Effect of the HSP90 inhibitor 17-AAG on the proteome of wild-type human cancer cells

Wild-type human cancer cells were treated with 17-AAG (tanespimycin) or with DMSO vehicle, and whole-cell proteins were compared. 17-AAG binds the N-terminal ATP pocket of HSP90, which causes many HSP90 client proteins to be degraded. It also releases the transcription factor HSF1, which switches on the heat shock response.

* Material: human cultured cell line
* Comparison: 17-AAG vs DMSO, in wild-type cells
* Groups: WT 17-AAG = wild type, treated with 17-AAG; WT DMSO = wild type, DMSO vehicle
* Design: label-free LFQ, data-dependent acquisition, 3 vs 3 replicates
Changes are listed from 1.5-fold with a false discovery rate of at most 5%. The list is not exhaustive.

Of 4298 proteins tested, 28 were higher and 56 lower in “WT 17-AAG” than in “WT DMSO”.

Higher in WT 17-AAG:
symbol	description	fold change	replicates agreeing
FAF1	FAS-associated factor 1	5.9-fold	3/3
KIFC1	Kinesin-like protein KIFC1	5.8-fold	3/3
HSPA1B/HSPA1A	Heat shock 70 kDa protein 1B	4.4-fold	3/3
PDPR	Pyruvate dehydrogenase phosphatase regulatory subunit, mitochondrial	2.6-fold	3/3
PPM1H	Protein phosphatase 1H	2.6-fold	3/3
CTSL	Procathepsin L	2.3-fold	3/3
HSPH1	Heat shock protein 105 kDa	2.3-fold	3/3
OSBPL11	Oxysterol-binding protein-related protein 11	2.2-fold	3/3
PUM2	Pumilio homolog 2	2-fold	3/3
DNAJB1	DnaJ homolog subfamily B member 1	2-fold	3/3
CLU	Clusterin	1.9-fold	3/3
PLEKHF2	Pleckstrin homology domain-containing family F member 2	1.9-fold	3/3
JMJD6	Bifunctional arginine demethylase and lysyl-hydroxylase JMJD6	1.9-fold	3/3
SERPINH1	Serpin H1	1.8-fold	3/3
HSP90AA1	Heat shock protein HSP 90-alpha	1.8-fold	3/3
HSPA4L	Heat shock 70 kDa protein 4L	1.7-fold	3/3
NECTIN2	Nectin-2	1.7-fold	3/3
SULT1A1/SULT1A2	Sulfotransferase 1A1	1.7-fold	3/3
STX7	Syntaxin-7	1.7-fold	3/3
CD59	CD59 glycoprotein	1.7-fold	3/3
BASP1	Brain acid soluble protein 1	1.7-fold	3/3
TMX4	Thioredoxin-related transmembrane protein 4	1.7-fold	3/3
AHSA1	Activator of 90 kDa heat shock protein ATPase homolog 1	1.6-fold	3/3
MBOAT7	Membrane-bound acylglycerophosphatidylinositol O-acyltransferase MBOAT7	1.6-fold	3/3
PRKAR1A	cAMP-dependent protein kinase type I-alpha regulatory subunit	1.6-fold	3/3

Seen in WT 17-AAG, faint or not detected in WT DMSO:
gene name	protein	replicates detected
PPP2R5A	Serine/threonine-protein phosphatase 2A 56 kDa regulatory subunit alpha isoform	3/3
FNDC3A	Fibronectin type-III domain-containing protein 3A	3/3
IKBKB	Inhibitor of nuclear factor kappa-B kinase subunit beta	3/3

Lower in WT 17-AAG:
gene name	protein	fold change	replicates agreeing
FANCD2	Fanconi anemia group D2 protein	6.7-fold	3/3
HERC4	Probable E3 ubiquitin-protein ligase HERC4	6.7-fold	3/3
METTL3	N(6)-adenosine-methyltransferase catalytic subunit METTL3	6.2-fold	3/3
TIMELESS	Protein timeless homolog	4.3-fold	3/3
CPSF2	Cleavage and polyadenylation specificity factor subunit 2	3.9-fold	3/3
SMG8	Nonsense-mediated mRNA decay factor SMG8	3.2-fold	2/2
DCAF1	DDB1- and CUL4-associated factor 1	3-fold	3/3
URB1	Nucleolar pre-ribosomal-associated protein 1	2.7-fold	3/3
ZWILCH	Protein zwilch homolog	2.6-fold	3/3
FANCI	Fanconi anemia group I protein	2.6-fold	3/3
AKT1	RAC-alpha serine/threonine-protein kinase	2.6-fold	3/3
RRM2	Ribonucleoside-diphosphate reductase subunit M2	2.6-fold	3/3
CDK5	Cyclin-dependent kinase 5	2.6-fold	3/3
KNTC1	Kinetochore-associated protein 1	2.5-fold	3/3
CDK1	Cyclin-dependent kinase 1	2.4-fold	3/3
FAM83H	Protein FAM83H	2.4-fold	3/3
URB2	Unhealthy ribosome biogenesis protein 2 homolog	2.4-fold	3/3
RPP25	Ribonuclease P protein subunit p25	2.4-fold	2/2
GRK2	Beta-adrenergic receptor kinase 1	2.4-fold	2/2
PCLAF	PCNA-associated factor	2.3-fold	3/3
LTN1	E3 ubiquitin-protein ligase listerin	2.3-fold	3/3
CCZ1/CCZ1B	Vacuolar fusion protein CCZ1 homolog	2.3-fold	2/2
AKAP11	A-kinase anchor protein 11	2.1-fold	3/3
CDK4	Cyclin-dependent kinase 4	2.1-fold	3/3
SLC7A2	Cationic amino acid transporter 2	2.1-fold	3/3
ZNG1A/ZNG1E/ZNG1C/…	Zinc-regulated GTPase metalloprotein activator 1A	2-fold	3/3
MPG	DNA-3-methyladenine glycosylase	1.9-fold	3/3
ARMC6	Armadillo repeat-containing protein 6	1.9-fold	3/3
UHRF1	E3 ubiquitin-protein ligase UHRF1	1.8-fold	3/3
ANAPC7	Anaphase-promoting complex subunit 7	1.8-fold	3/3
DHFR	Dihydrofolate reductase	1.8-fold	3/3
SMG7	Nonsense-mediated mRNA decay factor SMG7	1.8-fold	3/3
TELO2	Telomere length regulation protein TEL2 homolog	1.8-fold	3/3
UBE2T	Ubiquitin-conjugating enzyme E2 T	1.8-fold	3/3
INTS14	Integrator complex subunit 14	1.8-fold	3/3
FDFT1	Squalene synthase	1.8-fold	3/3
GABPA	GA-binding protein alpha chain	1.8-fold	3/3
NCAPG2	Condensin-2 complex subunit G2	1.7-fold	3/3
GTF3C1	General transcription factor 3C polypeptide 1	1.7-fold	3/3
BLM	RecQ-like DNA helicase BLM	1.7-fold	3/3
GATA3	Trans-acting T-cell-specific transcription factor GATA-3	1.7-fold	3/3
MLH1	DNA mismatch repair protein Mlh1	1.7-fold	3/3
ARID2	AT-rich interactive domain-containing protein 2	1.7-fold	3/3
MSH6	DNA mismatch repair protein Msh6	1.6-fold	3/3
UFSP2	Ufm1-specific protease 2	1.6-fold	3/3
DCAF13	DDB1- and CUL4-associated factor 13	1.6-fold	3/3
WDR36	WD repeat-containing protein 36	1.6-fold	3/3
PWP2	Periodic tryptophan protein 2 homolog	1.6-fold	3/3
CPSF1	Cleavage and polyadenylation specificity factor subunit 1	1.6-fold	3/3
TBL2	Transducin beta-like protein 2	1.6-fold	3/3
NOL11	Nucleolar protein 11	1.5-fold	3/3
GEMIN5	Gem-associated protein 5	1.5-fold	3/3
METTL13	eEF1A lysine and N-terminal methyltransferase	1.5-fold	3/3
CYP51A1	Lanosterol 14-alpha demethylase	1.5-fold	3/3
UBR5	E3 ubiquitin-protein ligase UBR5	1.5-fold	3/3
TBCD	Tubulin-specific chaperone D	1.5-fold	3/3

The heat shock response is prominent among the increases: HSPA1A/B, HSPH1, DNAJB1, HSP90AA1, HSPA4L, AHSA1, clusterin and SERPINH1 all rise. Several known HSP90 clients fall, including AKT1, CDK4 and CDK1. Proteins of DNA replication and repair also decrease, among them FANCD2, FANCI, RRM2, TIMELESS and UHRF1.